TG 22:4_40:4

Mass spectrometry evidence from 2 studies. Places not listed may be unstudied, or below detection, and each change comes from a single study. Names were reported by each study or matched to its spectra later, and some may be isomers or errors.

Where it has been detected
- liver (Mus musculus) | 1 study
- liver tumor (Mus musculus) | 1 study

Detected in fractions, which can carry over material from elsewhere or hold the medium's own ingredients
- SH-SY5Y cells, endolysosomes (Homo sapiens) | 1 study

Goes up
- liver of adult male C57BL/6N mice | high fat diet vs control diet, both PBS injected | 5.2-fold (n=4)
- hepatocellular carcinoma tumor tissue of adult male C57BL/6N mice vs liver of adult male C57BL/6N mice | tumor vs adjacent liver, high fat diet with diethylnitrosamine | 3-fold (n=4)